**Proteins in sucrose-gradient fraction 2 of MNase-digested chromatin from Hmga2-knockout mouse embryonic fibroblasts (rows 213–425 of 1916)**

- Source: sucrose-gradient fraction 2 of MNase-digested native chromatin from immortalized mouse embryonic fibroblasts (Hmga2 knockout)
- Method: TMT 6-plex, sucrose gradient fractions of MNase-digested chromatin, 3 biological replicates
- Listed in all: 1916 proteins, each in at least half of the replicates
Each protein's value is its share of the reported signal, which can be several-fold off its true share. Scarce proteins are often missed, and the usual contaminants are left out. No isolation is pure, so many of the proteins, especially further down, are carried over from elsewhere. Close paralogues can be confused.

gene	amount (%)	known location
Thoc1	0.11	nucleus and nucleoplasm
Sf3b4	0.11	nucleus
Psma4	0.11	cytoplasm and nucleus
Tcp1	0.11	cytoplasm and cytosol
U2af2	0.11	nucleus
Nop56	0.11	nucleus and nucleolus
Prpf40a	0.11	nucleus
Iars1	0.11	cytoplasm and cytosol
Phf5a	0.11	nucleus
Camk2d	0.11	cell membrane and sarcolemma
Tardbp	0.11	nucleus and cytoplasm
Atrx	0.11	nucleus and chromosome
Rps5	0.11	cytoplasm and nucleus
Smndc1	0.11	nucleus and cajal body
Anxa5	0.11	
Cpsf2	0.11	nucleus
P4hb	0.11	endoplasmic reticulum and melanosome
Dock7	0.11	cell projection and axon
Psma6	0.11	cytoplasm and nucleus
Lmna	0.11	nucleus and nucleoplasm
Ptbp1	0.11	nucleus
Snrpb/Snrpn	0.1	cytoplasm and cytosol
Kpna2	0.1	cytoplasm and nucleus
Hspg2	0.1	secreted and extracellular space
Coro1c	0.1	cell membrane and cell projection
Rsf1	0.1	
Psma3	0.1	cytoplasm and nucleus
Snrpa	0.1	nucleus
Luc7l3	0.1	nucleus
Fus	0.1	nucleus
Ncapg	0.1	
Colgalt1	0.1	endoplasmic reticulum
Hdlbp	0.1	cytoplasm and nucleus
Polr2e	0.1	nucleus and nucleolus
Rsl1d1	0.099	nucleus and nucleolus
Cstf3	0.099	nucleus
Rps27a	0.099	cytoplasm and nucleus
Rps7	0.098	cytoplasm and cytoskeleton
Rpl19	0.098	cytoplasm
Dmap1	0.098	nucleus and cytoplasm
Rars1	0.098	cytoplasm and cytosol
Ddx3x/D1Pas1	0.098	cell membrane and nucleus
Rpl23a	0.097	cytoplasm and nucleus
Snrnp70	0.097	nucleus and nucleoplasm
Cstf2	0.096	nucleus
Actr1a	0.096	cytoplasm and cytoskeleton
Vdac2	0.096	mitochondrion and membrane
Ppib	0.096	endoplasmic reticulum and melanosome
Pop1	0.096	
Pcnp	0.095	nucleus
Exosc10	0.095	cytoplasm and nucleus
Qars1	0.094	cytoplasm and cytosol
Ap2b1	0.094	cell membrane and membrane
Serpinh1	0.093	endoplasmic reticulum
Rpl17	0.093	cytoplasm
Igf2bp1	0.093	nucleus and cytoplasm
Vdac1	0.093	mitochondrion and cell membrane
Smu1	0.092	cytoplasm and nucleus
Mki67	0.091	chromosome and nucleus
Ilf2	0.091	nucleus and nucleolus
Gapdh	0.09	cytoplasm and cytosol
Ckap4	0.09	endoplasmic reticulum and cell membrane
Tra2b	0.09	nucleus
Cct4	0.09	cytoplasm and melanosome
Rpsa	0.089	cell membrane and cytoplasm
Anxa6	0.088	cytoplasm and melanosome
Tmpo	0.087	nucleus and chromosome
Nop58	0.087	nucleus and nucleolus
Cdc27	0.086	nucleus and cytoplasm
Rps15	0.086	cytoplasm
Macroh2a2	0.086	nucleus and chromosome
Eif2s3x/Eif2s3y	0.085	cytoplasm and cytosol
Magoh/Magohb	0.085	nucleus and cytoplasm
Bcap31	0.085	endoplasmic reticulum
Psma5	0.084	cytoplasm and nucleus
Trir	0.084	
Dock11	0.084	
Ctcf	0.083	nucleus and nucleoplasm
Slc25a3	0.083	mitochondrion
Smc6	0.083	nucleus and chromosome
Top1	0.082	nucleus and nucleolus
Mta3	0.082	nucleus and cytoplasm
Psmd1	0.082	
H1-1	0.08	nucleus and chromosome
Ddx23	0.08	
Kif21b	0.08	cytoplasm and cytoskeleton
Rpl7a	0.079	cytoplasm
Cct5	0.079	cytoplasm and cytoskeleton
Vapa	0.078	endoplasmic reticulum and cell membrane
Psma2	0.078	cytoplasm and nucleus
Rcc2	0.078	nucleus and nucleolus
Rps10	0.078	cytoplasm and nucleus
Hspa9	0.078	mitochondrion and nucleus
Cyb5r3	0.077	endoplasmic reticulum and mitochondrion
Ik	0.077	nucleus and nucleoplasm
Cct2	0.077	cytoplasm
Ddx46	0.076	nucleus and cajal body
Dock5	0.076	cytoplasm and cell membrane
Ssb	0.076	nucleus
Psmc2	0.076	cytoplasm
Tcof1	0.075	nucleus and nucleolus
Sf3b6	0.075	nucleus
Hnrnph1	0.074	nucleus and nucleoplasm
Dars1	0.074	cytoplasm
Baz1b	0.074	nucleus
Atp5po	0.074	mitochondrion
Api5	0.074	nucleus and cytoplasm
Tars1	0.073	cytoplasm
Cars1	0.073	cytoplasm
Slc3a2	0.073	apical cell membrane and cell membrane
Eed	0.073	nucleus and chromosome
Psmb4	0.072	cytoplasm and nucleus
Dkc1	0.072	nucleus and nucleolus
Rbm25	0.072	nucleus and cytoplasm
Xrn2	0.072	nucleus and nucleolus
Psip1	0.072	nucleus
Rtn4	0.071	endoplasmic reticulum and cell membrane
Rpl10a	0.071	cytoplasm
Eif2a	0.071	
Cavin2	0.071	cytoplasm and cytosol
Rtcb	0.07	nucleus and cytoplasm
Cald1	0.07	
Snw1	0.069	nucleus
Snrpg	0.069	cytoplasm and cytosol
Eif2s1	0.068	cytoplasm and stress granule
Srsf7	0.068	nucleus and cytoplasm
Cpsf3	0.068	nucleus
Thoc5	0.068	nucleus and cytoplasm
Gtf3c1	0.068	nucleus
Fbl	0.067	nucleus and nucleolus
Rbm39	0.067	nucleus
Scaf11	0.066	
Rab1a	0.066	
Atp2a2	0.066	endoplasmic reticulum and sarcoplasmic reticulum membrane
Rack1	0.066	cell membrane and cytoplasm
Esyt1	0.066	endoplasmic reticulum and cell membrane
Psmb1	0.066	cytoplasm and nucleus
Plrg1	0.066	nucleus
Phb1	0.065	mitochondrion and nucleus
Actc1/Acta1	0.065	cytoplasm and cytoskeleton
Znf326	0.065	nucleus
Cs	0.065	mitochondrion
Map4	0.065	cytoplasm and cytoskeleton
Man2a1	0.065	Golgi
Psmc3	0.064	cytoplasm and nucleus
Rpl10/Rpl10l	0.064	cytoplasm
Ddx1	0.064	nucleus and cytoplasm
Snrnp40	0.064	nucleus
Rpn1	0.064	endoplasmic reticulum
Dbt	0.064	mitochondrion
Rps16	0.064	cytoplasm and nucleus
Rpl26	0.063	cytoplasm
Mars1	0.063	cytoplasm and cytosol
Ybx3	0.063	cytoplasm and nucleus
Snrpd3	0.063	cytoplasm and cytosol
Rpl23	0.063	cytoplasm
Hells	0.062	nucleus
Rpl27	0.062	cytoplasm and cytosol
Rpl30	0.062	cytoplasm
Mdh2	0.062	mitochondrion
Ctnna1	0.061	cytoplasm and cytoskeleton
Ap2a2	0.061	cell membrane and membrane
Anxa1	0.061	nucleus and cytoplasm
Rpl31	0.061	cytoplasm
Psmb7	0.061	cytoplasm and nucleus
Gnai2	0.061	cytoplasm and cytoskeleton
Septin2	0.061	cytoplasm and cytoskeleton
Smc5	0.06	nucleus and chromosome
Wdr5	0.06	nucleus
Hspd1	0.06	mitochondrion
Rps6	0.06	cytoplasm and nucleus
Polr2c	0.06	nucleus
Rpl9	0.06	cytoplasm
Rps14	0.059	cytoplasm and nucleus
Slc25a4	0.059	mitochondrion and membrane
Vdac3	0.059	mitochondrion and membrane
Psmb5	0.059	cytoplasm and nucleus
Cdc23	0.059	
Psmc5	0.058	cytoplasm and nucleus
Snrpf	0.058	cytoplasm and cytosol
Rpl6	0.058	cytoplasm and cytosol
Rpl11	0.057	nucleus and nucleolus
Hexb	0.056	lysosome and cytoplasmic vesicle
Psmd2	0.056	
Hmg20a	0.056	nucleus
Ppp1ca	0.056	cytoplasm and nucleus
Srsf3	0.055	nucleus and cytoplasm
Aimp1	0.055	nucleus and cytoplasm
Thbs1	0.055	secreted and cell surface
Lars1	0.054	cytoplasm
Rps15a	0.054	cytoplasm and nucleus
Thoc6	0.054	nucleus
Suz12	0.054	nucleus and chromosome
Psmb3	0.054	cytoplasm and nucleus
Map1b	0.054	cytoplasm and cytoskeleton
Thoc3	0.054	nucleus
Rbm8a	0.054	nucleus and cytoplasm
Ahnak2	0.053	
Anapc1	0.053	
Rpl4	0.053	cytoplasm
Zmynd8	0.052	
Zfr	0.052	nucleus and cytoplasm
Snrpd1	0.052	cytoplasm and cytosol
Eif2s2	0.052	cytoplasm and cytosol
Bcl7c	0.051	
Rplp0	0.051	nucleus and cytoplasm
Thoc7	0.051	cytoplasm and nucleus
Rpl24	0.051	cytoplasm
Psmb6	0.051	cytoplasm and nucleus
Cbx3	0.051	nucleus
Cdk2ap1	0.051	nucleus and chromosome
Col5a1	0.051	secreted and extracellular space
Nop2	0.051	nucleus and nucleolus